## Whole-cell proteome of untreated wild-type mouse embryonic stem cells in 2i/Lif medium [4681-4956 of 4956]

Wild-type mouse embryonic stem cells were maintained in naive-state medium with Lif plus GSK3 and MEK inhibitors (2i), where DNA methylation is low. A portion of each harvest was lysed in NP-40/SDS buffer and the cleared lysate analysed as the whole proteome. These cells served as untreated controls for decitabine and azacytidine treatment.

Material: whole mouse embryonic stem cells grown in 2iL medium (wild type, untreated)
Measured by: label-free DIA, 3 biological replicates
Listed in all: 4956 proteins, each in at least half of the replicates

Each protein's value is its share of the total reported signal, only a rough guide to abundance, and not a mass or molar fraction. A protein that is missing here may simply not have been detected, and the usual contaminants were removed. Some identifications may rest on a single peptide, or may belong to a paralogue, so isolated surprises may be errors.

| rank | gene | protein id | name | abundance (ppm) | seen in |
| --- | --- | --- | --- | --- | --- |
| 4681 | Tdp1 | Q8BJ37 | Tyrosyl-DNA phosphodiesterase 1 | 8.3 | 2/3 |
| 4682 | Eef1a2 | P62631 | Elongation factor 1-alpha 2 | 8.3 | 2/3 |
| 4683 | Mafg | O54790 | Transcription factor MafG | 8.3 | 2/3 |
| 4684 | Tppp3 | Q9CRB6 | Tubulin polymerization-promoting protein family member 3 | 8.3 | 2/3 |
| 4685 | Scrn1 | Q9CZC8 | Secernin-1 | 8.3 | 2/3 |
| 4686 | Stam | P70297 | Signal transducing adapter molecule 1 | 8.3 | 2/3 |
| 4687 | Flad1 | Q8R123 | FAD synthase | 8.2 | 2/3 |
| 4688 | Traf2 | P39429 | TNF receptor-associated factor 2 | 8.2 | 2/3 |
| 4689 | Tnrc6c | Q3UHC0 | Trinucleotide repeat-containing gene 6C protein | 8.2 | 2/3 |
| 4690 | Eng | Q63961 | Endoglin | 8.2 | 2/3 |
| 4691 | Togaram1 | Q6A070 | TOG array regulator of axonemal microtubules protein 1 | 8.2 | 2/3 |
| 4692 | Creld2 | Q9CYA0 | Protein disulfide isomerase Creld2 | 8.2 | 2/3 |
| 4693 | Atg9a | Q68FE2 | Autophagy-related protein 9A | 8.2 | 2/3 |
| 4694 | Klhl20 | Q8VCK5 | Kelch-like protein 20 | 8.1 | 2/3 |
| 4695 | Mypn | Q5DTJ9 | Myopalladin | 8.1 | 2/3 |
| 4696 | Haus8 | Q99L00 | HAUS augmin-like complex subunit 8 | 8.1 | 2/3 |
| 4697 | Sirt6 | P59941 | NAD-dependent protein deacylase sirtuin-6 | 8.1 | 2/3 |
| 4698 | Exo1 | Q9QZ11 | Exonuclease 1 | 8.1 | 2/3 |
| 4699 | Lgals3 | P16110 | Galectin-3 | 8.1 | 2/3 |
| 4700 | Map3k5 | O35099 | Mitogen-activated protein kinase kinase kinase 5 | 8.1 | 2/3 |
| 4701 | Frs2 | Q8C180 | Fibroblast growth factor receptor substrate 2 | 8 | 2/3 |
| 4702 | Ap4s1 | Q9WVL1 | AP-4 complex subunit sigma-1 | 8 | 3/3 |
| 4703 | Tmem38b | Q9DAV9 | Trimeric intracellular cation channel type B | 8 | 2/3 |
| 4704 | Hgsnat | Q3UDW8 | Heparan-alpha-glucosaminide N-acetyltransferase | 7.9 | 2/3 |
| 4705 | Hectd4 | E9Q2E4 | HECT domain E3 ubiquitin protein ligase 4 | 7.9 | 2/3 |
| 4706 | Pccb | Q99MN9 | Propionyl-CoA carboxylase beta chain, mitochondrial | 7.9 | 2/3 |
| 4707 | Psmd10 | Q9Z2X2 | 26S proteasome non-ATPase regulatory subunit 10 | 7.9 | 2/3 |
| 4708 | Stk11ip | Q3TAA7 | Serine/threonine-protein kinase 11-interacting protein | 7.9 | 2/3 |
| 4709 | Tmem161b | Q8C2L6 | Transmembrane protein 161B | 7.9 | 2/3 |
| 4710 | Pcyt1b | Q811Q9 | Choline-phosphate cytidylyltransferase B | 7.9 | 2/3 |
| 4711 | Mtnd1 | P03888 | NADH-ubiquinone oxidoreductase chain 1 | 7.8 | 2/3 |
| 4712 | Vipas39 | Q8BGQ1 | Spermatogenesis-defective protein 39 homolog | 7.8 | 2/3 |
| 4713 | Homer1 | Q9Z2Y3 | Homer protein homolog 1 | 7.8 | 2/3 |
| 4714 | Smcr8 | Q3UMB5 | Guanine nucleotide exchange protein SMCR8 | 7.7 | 2/3 |
| 4715 | Gmds | Q8K0C9 | GDP-mannose 4,6 dehydratase | 7.7 | 2/3 |
| 4716 | Wtip | Q7TQJ8 | Wilms tumor protein 1-interacting protein | 7.7 | 2/3 |
| 4717 | Dtd1 | Q9DD18 | D-aminoacyl-tRNA deacylase 1 | 7.7 | 2/3 |
| 4718 | Ttc38 | A3KMP2 | Tetratricopeptide repeat protein 38 | 7.7 | 2/3 |
| 4719 | Spen | Q62504 | Msx2-interacting protein | 7.7 | 2/3 |
| 4720 | Snapc4 | Q8BP86 | snRNA-activating protein complex subunit 4 | 7.7 | 2/3 |
| 4721 | Pcbp3 | P57722 | Poly(rC)-binding protein 3 | 7.7 | 2/3 |
| 4722 | Dtnbp1 | Q91WZ8 | Dysbindin | 7.6 | 2/3 |
| 4723 | Eif2ak3 | Q9Z2B5 | Eukaryotic translation initiation factor 2-alpha kinase 3 | 7.6 | 2/3 |
| 4724 | Asap2 | Q7SIG6 | Arf-GAP with SH3 domain, ANK repeat and PH domain-containing protein 2 | 7.6 | 2/3 |
| 4725 | Sipa1l1 | Q8C0T5 | Signal-induced proliferation-associated 1-like protein 1 | 7.6 | 2/3 |
| 4726 | Ice1 | E9Q286 | Little elongation complex subunit 1 | 7.6 | 2/3 |
| 4727 | Trub1 | Q8C0D0 | Pseudouridylate synthase TRUB1 | 7.6 | 2/3 |
| 4728 | Kmt5b | Q3U8K7 | Histone-lysine N-methyltransferase KMT5B | 7.6 | 2/3 |
| 4729 | Dcun1d1 | Q9QZ73 | DCN1-like protein 1 | 7.5 | 2/3 |
| 4730 | Usp1 | Q8BJQ2 | Ubiquitin carboxyl-terminal hydrolase 1 | 7.5 | 2/3 |
| 4731 | Uckl1 | Q91YL3 | Uridine-cytidine kinase-like 1 | 7.5 | 2/3 |
| 4732 | Knl1 | Q66JQ7 | Outer kinetochore KNL1 complex subunit KNL1 | 7.5 | 2/3 |
| 4733 | Fem1b | Q9Z2G0 | Protein fem-1 homolog B | 7.5 | 2/3 |
| 4734 | Peg3 | Q3URU2 | Paternally-expressed gene 3 protein | 7.5 | 2/3 |
| 4735 | Cep135 | Q6P5D4 | Centrosomal protein of 135 kDa | 7.4 | 2/3 |
| 4736 | Nedd1 | P33215 | Protein NEDD1 | 7.4 | 2/3 |
| 4737 | Fahd2a | Q3TC72 | Oxaloacetate tautomerase Fahd2a, mitochondrial | 7.4 | 2/3 |
| 4738 | Ap4m1 | Q9JKC7 | AP-4 complex subunit mu-1 | 7.4 | 2/3 |
| 4739 | Tysnd1 | Q9DBA6 | Peroxisomal leader peptide-processing protease | 7.4 | 2/3 |
| 4740 | Cnot4 | Q8BT14 | CCR4-NOT transcription complex subunit 4 | 7.4 | 2/3 |
| 4741 | Rsrc1 | Q9DBU6 | Serine/Arginine-related protein 53 | 7.4 | 2/3 |
| 4742 | Atp11b | Q6DFW5 | Phospholipid-transporting ATPase IF | 7.4 | 2/3 |
| 4743 | Cox11 | Q6P8I6 | Cytochrome c oxidase assembly protein COX11, mitochondrial | 7.4 | 2/3 |
| 4744 | Ccdc88c | Q6VGS5 | Protein Daple | 7.4 | 2/3 |
| 4745 | Nsrp1 | Q5NCR9 | Nuclear speckle splicing regulatory protein 1 | 7.3 | 2/3 |
| 4746 | Tm9sf5 | A2AFI6 | Transmembrane 9 superfamily member | 7.3 | 2/3 |
| 4747 | Spdl1 | Q923A2 | Protein Spindly | 7.3 | 2/3 |
| 4748 | Eif4e2 | Q8BMB3 | Eukaryotic translation initiation factor 4E type 2 | 7.3 | 2/3 |
| 4749 | Dmwd | Q08274 | Dystrophia myotonica WD repeat-containing protein | 7.3 | 2/3 |
| 4750 | Slu7 | Q8BHJ9 | Pre-mRNA-splicing factor SLU7 | 7.3 | 2/3 |
| 4751 | Gm14401 | A2ARV7 | Predicted gene 14401 | 7.3 | 2/3 |
| 4752 | Znf652 | Q5DU09 | Zinc finger protein 652 | 7.3 | 2/3 |
| 4753 | Vps26c | O35075 | Vacuolar protein sorting-associated protein 26C | 7.3 | 2/3 |
| 4754 | Sirt2 | Q8VDQ8 | NAD-dependent protein deacetylase sirtuin-2 | 7.3 | 2/3 |
| 4755 | Syne4 | Q8CII8 | Nesprin-4 | 7.3 | 2/3 |
| 4756 | Rpia | P47968 | Ribose-5-phosphate isomerase | 7.2 | 2/3 |
| 4757 | Traip | Q8VIG6 | E3 ubiquitin-protein ligase TRAIP | 7.2 | 2/3 |
| 4758 | Gde1 | Q9JL56 | Glycerophosphodiester phosphodiesterase 1 | 7.2 | 2/3 |
| 4759 | Baz1a | O88379 | Bromodomain adjacent to zinc finger domain protein 1A | 7.2 | 2/3 |
| 4760 | Eeig1 | Q78T81 | Early estrogen-induced gene 1 protein | 7.2 | 2/3 |
| 4761 | Arid4a | F8VPQ2 | AT-rich interactive domain-containing protein 4A | 7.1 | 2/3 |
| 4762 | Pdrg1 | P59048 | p53 and DNA damage-regulated protein 1 | 7.1 | 2/3 |
| 4763 | Fars2 | Q99M01 | Phenylalanine--tRNA ligase, mitochondrial | 7.1 | 2/3 |
| 4764 | Dpy19l1 | A6X919 | Protein C-mannosyl-transferase DPY19L1 | 7.1 | 2/3 |
| 4765 | Tmem259 | Q8CIV2 | Membralin | 7.1 | 2/3 |
| 4766 | Pprc1 | Q6NZN1 | Peroxisome proliferator-activated receptor gamma coactivator-related protein 1 | 7.1 | 2/3 |
| 4767 | Pcsk6 | E9Q4D0 | Proprotein convertase subtilisin/kexin type 6 | 7.1 | 2/3 |
| 4768 | Cep250 | Q60952 | Centrosome-associated protein CEP250 | 7.1 | 2/3 |
| 4769 | Kif3a | P28741 | Kinesin-like protein KIF3A | 7 | 2/3 |
| 4770 | Smad4 | P97471 | Mothers against decapentaplegic homolog 4 | 7 | 2/3 |
| 4771 | Marchf7 | Q9WV66 | E3 ubiquitin-protein ligase MARCHF7 | 7 | 2/3 |
| 4772 | Sepsecs | Q6P6M7 | O-phosphoseryl-tRNA(Sec) selenium transferase | 7 | 2/3 |
| 4773 | Ydjc | Q14BV6 | Carbohydrate deacetylase | 6.9 | 2/3 |
| 4774 | Eif2ak2 | Q03963 | Interferon-induced, double-stranded RNA-activated protein kinase | 6.9 | 2/3 |
| 4775 | Zfp869 | Q9DC47 | Zinc finger protein 869 | 6.9 | 2/3 |
| 4776 | Arhgap11a | Q80Y19 | Rho GTPase-activating protein 11A | 6.9 | 2/3 |
| 4777 | Ndufb8 | Q9D6J5 | NADH dehydrogenase [ubiquinone] 1 beta subcomplex subunit 8, mitochondrial | 6.9 | 2/3 |
| 4778 | Syn1 | O88935 | Synapsin-1 | 6.9 | 3/3 |
| 4779 | Usp54 | Q8BL06 | Ubiquitin carboxyl-terminal hydrolase 54 | 6.8 | 2/3 |
| 4780 | Otud5 | Q3U2S4 | OTU domain-containing protein 5 | 6.8 | 2/3 |
| 4781 | Zmpste24 | Q80W54 | CAAX prenyl protease 1 homolog | 6.7 | 2/3 |
| 4782 | Tor1a | Q9ER39 | Torsin-1A | 6.7 | 2/3 |
| 4783 | Crls1 | Q80ZM8 | Cardiolipin synthase (CMP-forming) | 6.6 | 2/3 |
| 4784 | Mrps18c | Q8R2L5 | Small ribosomal subunit protein bS18m | 6.6 | 2/3 |
| 4785 | Cdkn1a | P39689 | Cyclin-dependent kinase inhibitor 1 | 6.6 | 2/3 |
| 4786 | Crebbp | P45481 | Histone lysine acetyltransferase CREBBP | 6.6 | 2/3 |
| 4787 | Marcks | P26645 | Myristoylated alanine-rich C-kinase substrate | 6.6 | 2/3 |
| 4788 | Tdp2 | Q9JJX7 | Tyrosyl-DNA phosphodiesterase 2 | 6.6 | 2/3 |
| 4789 | Tor1aip1 | Q921T2 | Torsin-1A-interacting protein 1 | 6.6 | 2/3 |
| 4790 | Map7d2 | A2AG50 | MAP7 domain-containing protein 2 | 6.6 | 2/3 |
| 4791 | Tatdn1 | Q6P8M1 | Deoxyribonuclease TATDN1 | 6.6 | 2/3 |
| 4792 | Caprin2 | Q05A80 | Caprin-2 | 6.6 | 2/3 |
| 4793 | Clcc1 | Q99LI2 | Chloride channel CLIC-like protein 1 | 6.5 | 2/3 |
| 4794 | Mycbp2 | Q7TPH6 | E3 ubiquitin-protein ligase MYCBP2 | 6.5 | 2/3 |
| 4795 | Slc12a6 | Q924N4 | Solute carrier family 12 member 6 | 6.5 | 2/3 |
| 4796 | Nr5a2 | P45448 | Nuclear receptor subfamily 5 group A member 2 | 6.5 | 2/3 |
| 4797 | Mrm1 | Q99J25 | rRNA methyltransferase 1, mitochondrial | 6.5 | 2/3 |
| 4798 | Prkd3 | Q8K1Y2 | Serine/threonine-protein kinase D3 | 6.4 | 2/3 |
| 4799 | Pik3r2 | O08908 | Phosphatidylinositol 3-kinase regulatory subunit beta | 6.4 | 2/3 |
| 4800 | Mcc | E9PWI3 | Mutated in colorectal cancers | 6.4 | 2/3 |
| 4801 | Blvrb | Q923D2 | Flavin reductase (NADPH) | 6.3 | 2/3 |
| 4802 | Ing3 | Q8VEK6 | Inhibitor of growth protein 3 | 6.3 | 2/3 |
| 4803 | Cep68 | Q8C0D9 | Centrosomal protein of 68 kDa | 6.3 | 2/3 |
| 4804 | Rnpc3 | Q3UZ01 | RNA-binding region-containing protein 3 | 6.3 | 2/3 |
| 4805 | Tepsin | Q3U3N6 | AP-4 complex accessory subunit Tepsin | 6.3 | 2/3 |
| 4806 | Rap1gds1 | E9Q912 | Rap1 GTPase-GDP dissociation stimulator 1 | 6.3 | 2/3 |
| 4807 | Chmp2a | Q9DB34 | Charged multivesicular body protein 2a | 6.3 | 2/3 |
| 4808 | Map6 | Q7TSJ2 | Microtubule-associated protein 6 | 6.3 | 2/3 |
| 4809 | Rad54b | Q6PFE3 | DNA repair and recombination protein RAD54B | 6.3 | 2/3 |
| 4810 | Pan3 | Q640Q5 | PAN2-PAN3 deadenylation complex subunit Pan3 | 6.3 | 2/3 |
| 4811 | Tecpr2 | Q3UH45 | Tectonin beta-propeller repeat containing 2 | 6.3 | 2/3 |
| 4812 | Nt5c3a | Q9D020 | Cytosolic 5'-nucleotidase 3A | 6.3 | 2/3 |
| 4813 | Mlst8 | Q9DCJ1 | Target of rapamycin complex subunit LST8 | 6.2 | 2/3 |
| 4814 | Wdr81 | Q5ND34 | WD repeat-containing protein 81 | 6.2 | 2/3 |
| 4815 | Coq6 | Q8R1S0 | Ubiquinone biosynthesis monooxygenase COQ6, mitochondrial | 6.2 | 2/3 |
| 4816 | Kdm4b | Q91VY5 | Lysine-specific demethylase 4B | 6.1 | 2/3 |
| 4817 | Zcchc10 | Q9CX48 | Zinc finger CCHC domain-containing protein 10 | 6.1 | 2/3 |
| 4818 | Sirpa | P97797 | Tyrosine-protein phosphatase non-receptor type substrate 1 | 6.1 | 2/3 |
| 4819 | Dtx2 | Q8R3P2 | Probable E3 ubiquitin-protein ligase DTX2 | 6.1 | 2/3 |
| 4820 | Pdf | S4R2K0 | Peptide deformylase, mitochondrial | 6.1 | 2/3 |
| 4821 | Elf3 | Q3UPW2 | ETS-related transcription factor Elf-3 | 6 | 2/3 |
| 4822 | Pik3cb | Q8BTI9 | Phosphatidylinositol 4,5-bisphosphate 3-kinase catalytic subunit beta isoform | 6 | 2/3 |
| 4823 | Cep78 | Q6IRU7 | Centrosomal protein of 78 kDa | 6 | 2/3 |
| 4824 | Dlgap4 | B1AZP2 | Disks large-associated protein 4 | 6 | 2/3 |
| 4825 | Supt7l | Q9CZV5 | STAGA complex 65 subunit gamma | 6 | 2/3 |
| 4826 | Hagh | Q99KB8 | Hydroxyacylglutathione hydrolase, mitochondrial | 6 | 2/3 |
| 4827 | Sh3d19 | Q91X43 | SH3 domain-containing protein 19 | 6 | 2/3 |
| 4828 | Uqcc5 | Q8C1Q6 | Ubiquinol-cytochrome c reductase complex assembly factor 5 | 6 | 2/3 |
| 4829 | Btf3l4 | Q9CQH7 | Transcription factor BTF3 homolog 4 | 6 | 2/3 |
| 4830 | Crocc | Q8CJ40 | Rootletin | 5.9 | 2/3 |
| 4831 | Zswim8 | Q3UHH1 | Zinc finger SWIM domain-containing protein 8 | 5.9 | 2/3 |
| 4832 | 1700013H16Rik | Q9DAC5 | RIKEN cDNA 1700013H16 gene | 5.9 | 2/3 |
| 4833 | Focad | A2AKG8 | Focadhesin | 5.9 | 2/3 |
| 4834 | Znf574 | Q8BY46 | Zinc finger protein 574 | 5.8 | 2/3 |
| 4835 | Vps72 | Q62481 | Vacuolar protein sorting-associated protein 72 homolog | 5.8 | 2/3 |
| 4836 | Trnau1ap | Q80VC6 | tRNA selenocysteine 1-associated protein 1 | 5.7 | 2/3 |
| 4837 | Commd4 | Q9CQ02 | COMM domain-containing protein 4 | 5.7 | 2/3 |
| 4838 | Fsd1 | Q7TPM6 | Fibronectin type III and SPRY domain-containing protein 1 | 5.7 | 2/3 |
| 4839 | Iba57 | Q8CAK1 | Iron-sulfur cluster assembly factor IBA57, mitochondrial | 5.6 | 2/3 |
| 4840 | Tmem63b | Q3TWI9 | Mechanosensitive cation channel TMEM63B | 5.6 | 2/3 |
| 4841 | Zcchc17 | Q9ESX4 | Zinc finger CCHC domain-containing protein 17 | 5.6 | 2/3 |
| 4842 | Ccdc9b | A3KGF9 | Coiled-coil domain-containing protein 9B | 5.6 | 2/3 |
| 4843 | Ccny | Q8BGU5 | Cyclin-Y | 5.6 | 2/3 |
| 4844 | Ap3s1 | Q9DCR2 | AP-3 complex subunit sigma-1 | 5.6 | 2/3 |
| 4845 | Gpn2 | Q8VEJ1 | GPN-loop GTPase 2 | 5.6 | 2/3 |
| 4846 | Alkbh3 | Q8K1E6 | Alpha-ketoglutarate-dependent dioxygenase alkB homolog 3 | 5.6 | 2/3 |
| 4847 | Srek1 | Q8BZX4 | Splicing regulatory glutamine/lysine-rich protein 1 | 5.6 | 2/3 |
| 4848 | Slc25a28 | Q8R0Z5 | Mitoferrin-2 | 5.6 | 2/3 |
| 4849 | Cfap46 | E9Q2C0 | Cilia and flagella associated protein 46 | 5.6 | 2/3 |
| 4850 | Nek7 | Q9ES74 | Serine/threonine-protein kinase Nek7 | 5.5 | 2/3 |
| 4851 | Nt5dc3 | Q3UHB1 | 5'-nucleotidase domain-containing protein 3 | 5.5 | 2/3 |
| 4852 | Dhx32 | Q8BZS9 | Putative pre-mRNA-splicing factor ATP-dependent RNA helicase DHX32 | 5.5 | 2/3 |
| 4853 | Mrps35 | Q8BJZ4 | Small ribosomal subunit protein mS35 | 5.5 | 2/3 |
| 4854 | Gan | Q8CA72 | Gigaxonin | 5.5 | 2/3 |
| 4855 | Dpysl2 | O08553 | Dihydropyrimidinase-related protein 2 | 5.5 | 2/3 |
| 4856 | Lin9 | Q8C735 | Protein lin-9 homolog | 5.5 | 2/3 |
| 4857 | Atp1b3 | P97370 | Sodium/potassium-transporting ATPase subunit beta-3 | 5.5 | 2/3 |
| 4858 | Mis12 | Q9CY25 | Protein MIS12 homolog | 5.4 | 2/3 |
| 4859 | Zswim1 | Q9CWV7 | Zinc finger SWIM domain-containing protein 1 | 5.4 | 2/3 |
| 4860 | Mcph1 | Q7TT79 | Microcephalin | 5.4 | 2/3 |
| 4861 | Fmo5 | P97872 | Flavin-containing monooxygenase 5 | 5.3 | 2/3 |
| 4862 | Actbl2 | Q8BFZ3 | Beta-actin-like protein 2 | 5.3 | 2/3 |
| 4863 | Ctif | Q6PEE2 | CBP80/20-dependent translation initiation factor | 5.3 | 2/3 |
| 4864 | Pole4 | Q9CQ36 | DNA polymerase epsilon subunit 4 | 5.3 | 2/3 |
| 4865 | Pdss1 | Q33DR2 | All trans-polyprenyl-diphosphate synthase PDSS1 | 5.3 | 2/3 |
| 4866 | Amotl2 | Q8K371 | Angiomotin-like protein 2 | 5.3 | 2/3 |
| 4867 | Pik3c2b | E9QAN8 | Phosphatidylinositol-4-phosphate 3-kinase catalytic subunit type 2 beta | 5.2 | 2/3 |
| 4868 | Fam111a | Q9D2L9 | Serine protease FAM111A | 5.2 | 2/3 |
| 4869 | Scamp1 | Q8K021 | Secretory carrier-associated membrane protein 1 | 5.2 | 2/3 |
| 4870 | Gpaa1 | Q9WTK3 | GPI-anchor transamidase component GPAA1 | 5.1 | 2/3 |
| 4871 | Smarcc2 | Q6PDG5 | SWI/SNF complex subunit SMARCC2 | 5.1 | 2/3 |
| 4872 | Odr4 | Q4PJX1 | Protein odr-4 homolog | 5.1 | 2/3 |
| 4873 | Vps39 | Q8R5L3 | Vam6/Vps39-like protein | 5.1 | 2/3 |
| 4874 | Apbb1 | Q9QXJ1 | Amyloid beta precursor protein binding family B member 1 | 5.1 | 2/3 |
| 4875 | Cecr2 | E9Q2Z1 | Chromatin remodeling regulator CECR2 | 5 | 2/3 |
| 4876 | Ldlr | P35951 | Low-density lipoprotein receptor | 4.9 | 2/3 |
| 4877 | Mycn | P03966 | N-myc proto-oncogene protein | 4.9 | 2/3 |
| 4878 | Mospd2 | Q9CWP6 | Motile sperm domain-containing protein 2 | 4.9 | 2/3 |
| 4879 | Dnajc1 | Q61712 | DnaJ homolog subfamily C member 1 | 4.9 | 2/3 |
| 4880 | Sh3pxd2a | O89032 | SH3 and PX domain-containing protein 2A | 4.9 | 2/3 |
| 4881 | Dmac2 | Q9D7K5 | Distal membrane-arm assembly complex protein 2 | 4.9 | 2/3 |
| 4882 | Txnrd3 | Q99MD6 | Thioredoxin reductase 3 | 4.8 | 2/3 |
| 4883 | Zfp988 | F6VKC7 | Zinc finger protein 988 | 4.8 | 2/3 |
| 4884 | Ppm1d | Q9QZ67 | Protein phosphatase 1D | 4.8 | 2/3 |
| 4885 | Ift88 | Q61371 | Intraflagellar transport protein 88 homolog | 4.7 | 2/3 |
| 4886 | Rcn2 | Q8BP92 | Reticulocalbin-2 | 4.7 | 2/3 |
| 4887 | Asdurf | A0A494BB10 | Asnsd1 upstream reading frame | 4.7 | 2/3 |
| 4888 | Podxl | Q9R0M4 | Podocalyxin | 4.7 | 2/3 |
| 4889 | Tfe3 | Q64092 | Transcription factor E3 | 4.7 | 2/3 |
| 4890 | Sh3bgrl | Q9JJU8 | Adapter Sh3bgrl | 4.6 | 2/3 |
| 4891 | Rlim | Q9WTV7 | E3 ubiquitin-protein ligase RLIM | 4.6 | 2/3 |
| 4892 | St8sia1 | Q64687 | Alpha-N-acetylneuraminide alpha-2,8-sialyltransferase | 4.6 | 2/3 |
| 4893 | Cnnm3 | Q32NY4 | Metal transporter CNNM3 | 4.6 | 2/3 |
| 4894 | Iscu | Q9D7P6 | Iron-sulfur cluster assembly enzyme ISCU | 4.6 | 2/3 |
| 4895 | Tacc2 | Q9JJG0 | Transforming acidic coiled-coil-containing protein 2 | 4.6 | 2/3 |
| 4896 | Vps26b | Q8C0E2 | Vacuolar protein sorting-associated protein 26B | 4.5 | 2/3 |
| 4897 | Sfmbt2 | Q5DTW2 | Scm-like with four MBT domains protein 2 | 4.5 | 2/3 |
| 4898 | Ifrd1 | P19182 | Interferon-related developmental regulator 1 | 4.5 | 2/3 |
| 4899 | Cox18 | Q8VC74 | Cytochrome c oxidase assembly protein COX18, mitochondrial | 4.5 | 2/3 |
| 4900 | Nkapd1 | D3YWF5 | NKAP domain containing 1 | 4.4 | 2/3 |
| 4901 | Thyn1 | Q91YJ3 | Thymocyte nuclear protein 1 | 4.4 | 2/3 |
| 4902 | Sufu | Q9Z0P7 | Suppressor of fused homolog | 4.4 | 2/3 |
| 4903 | Rnf157/Mgrn1 | Q3TEL6 | E3 ubiquitin ligase Rnf157 | 4.4 | 2/3 |
| 4904 | Map3k1 | P53349 | Mitogen-activated protein kinase kinase kinase 1 | 4.3 | 2/3 |
| 4905 | Dnajc8 | Q6NZB0 | DnaJ homolog subfamily C member 8 | 4.3 | 2/3 |
| 4906 | Tet1 | Q3URK3 | Methylcytosine dioxygenase TET1 | 4.3 | 2/3 |
| 4907 | Zfand3 | Q497H0 | AN1-type zinc finger protein 3 | 4.2 | 2/3 |
| 4908 | Adar | Q99MU3 | Double-stranded RNA-specific adenosine deaminase | 4.2 | 2/3 |
| 4909 | Slc4a2 | P13808 | Anion exchange protein 2 | 4.2 | 2/3 |
| 4910 | Bcap29 | Q61334 | B-cell receptor-associated protein 29 | 4.2 | 3/3 |
| 4911 | Atox1 | O08997 | Copper transport protein ATOX1 | 4.2 | 2/3 |
| 4912 | Znf148 | Q61624 | Zinc finger protein 148 | 4.1 | 2/3 |
| 4913 | Pdpr | Q7TSQ8 | Pyruvate dehydrogenase phosphatase regulatory subunit, mitochondrial | 4.1 | 2/3 |
| 4914 | Tmem39b | Q810L4 | Transmembrane protein 39B | 4.1 | 2/3 |
| 4915 | Mrm2 | Q9CPY0 | rRNA methyltransferase 2, mitochondrial | 4.1 | 2/3 |
| 4916 | Fis1 | Q9CQ92 | Mitochondrial fission 1 protein | 4.1 | 2/3 |
| 4917 | Arl14epl | Q3UKZ7 | ARL14 effector protein-like | 4 | 2/3 |
| 4918 | Wdfy3 | Q6VNB8 | WD repeat and FYVE domain-containing protein 3 | 4 | 2/3 |
| 4919 | Sarg | Q8BI29 | Specifically androgen-regulated gene protein | 4 | 2/3 |
| 4920 | Nova2 | A0A1W2P872 | RNA-binding protein Nova-2 | 4 | 2/3 |
| 4921 | Recql4 | Q75NR7 | ATP-dependent DNA helicase Q4 | 3.9 | 2/3 |
| 4922 | Gca | Q8VC88 | Grancalcin | 3.9 | 2/3 |
| 4923 | Irak1 | Q62406 | Interleukin-1 receptor-associated kinase 1 | 3.9 | 2/3 |
| 4924 | Jmjd4 | Q8BFT6 | 2-oxoglutarate and iron-dependent oxygenase JMJD4 | 3.8 | 2/3 |
| 4925 | Hes1 | P35428 | Transcription factor HES-1 | 3.8 | 2/3 |
| 4926 | Igsf8 | Q8R366 | Immunoglobulin superfamily member 8 | 3.7 | 2/3 |
| 4927 | Mysm1 | Q69Z66 | Deubiquitinase MYSM1 | 3.7 | 2/3 |
| 4928 | Klhl9 | Q6ZPT1 | Kelch-like protein 9 | 3.5 | 2/3 |
| 4929 | Selenot | P62342 | Thioredoxin reductase-like selenoprotein T | 3.5 | 2/3 |
| 4930 | Stk25 | Q9Z2W1 | Serine/threonine-protein kinase 25 | 3.4 | 2/3 |
| 4931 | Cdin1 | E9PWV4 | CDAN1-interacting nuclease 1 | 3.4 | 2/3 |
| 4932 | Pm20d1 | Q8C165 | N-fatty-acyl-amino acid synthase/hydrolase PM20D1 | 3.3 | 2/3 |
| 4933 | Tsc22d2 | E9Q7M2 | TSC22 domain family protein 2 | 3.3 | 2/3 |
| 4934 | Mideas | E9Q2I4 | Mitotic deacetylase associated SANT domain protein | 3.3 | 2/3 |
| 4935 | R3hdm2 | Q80TM6 | R3H domain-containing protein 2 | 3.3 | 2/3 |
| 4936 | Atp11c | Q9QZW0 | Phospholipid-transporting ATPase 11C | 3.2 | 2/3 |
| 4937 | Mink1 | Q9JM52 | Misshapen-like kinase 1 | 3.2 | 2/3 |
| 4938 | Plcd3 | Q8K2J0 | 1-phosphatidylinositol 4,5-bisphosphate phosphodiesterase delta-3 | 3.2 | 2/3 |
| 4939 | N4bp3 | Q8C7U1 | NEDD4-binding protein 3 | 3.1 | 2/3 |
| 4940 | Cyb5a | P56395 | Cytochrome b5 | 3 | 2/3 |
| 4941 | Tmem237 | Q3V0J1 | Transmembrane protein 237 | 3 | 2/3 |
| 4942 | Samtor | Q8BXK4 | S-adenosylmethionine sensor upstream of mTORC1 | 3 | 2/3 |
| 4943 | Smap2 | Q7TN29 | Stromal membrane-associated protein 2 | 3 | 2/3 |
| 4944 | Dcaf17 | Q3TUL7 | DDB1- and CUL4-associated factor 17 | 2.9 | 2/3 |
| 4945 | Gmcl1 | Q920G9 | Germ cell-less protein-like 1 | 2.9 | 2/3 |
| 4946 | Slc30a6 | Q8BJM5 | Zinc transporter 6 | 2.9 | 2/3 |
| 4947 | Rftn1 | Q6A0D4 | Raftlin | 2.7 | 2/3 |
| 4948 | Kank1 | E9Q238 | KN motif and ankyrin repeat domains 1 | 2.7 | 2/3 |
| 4949 | Vnn1 | Q9Z0K8 | Pantetheinase | 2.7 | 2/3 |
| 4950 | Rnf14 | Q9JI90 | E3 ubiquitin-protein ligase RNF14 | 2.5 | 2/3 |
| 4951 | Tpcn1 | Q9EQJ0 | Two pore calcium channel protein 1 | 2.3 | 2/3 |
| 4952 | Cldn3 | Q9Z0G9 | Claudin-3 | 1.9 | 2/3 |
| 4953 | Nfe2l1 | Q61985 | Endoplasmic reticulum membrane sensor NFE2L1 | 1.9 | 2/3 |
| 4954 | Btbd7 | Q8CFE5 | BTB/POZ domain-containing protein 7 | 1.8 | 2/3 |
| 4955 | Uty | P79457 | Histone demethylase UTY | 1.5 | 2/3 |
| 4956 | Rps6ka4 | Q9Z2B9 | Ribosomal protein S6 kinase alpha-4 | 1.4 | 2/3 |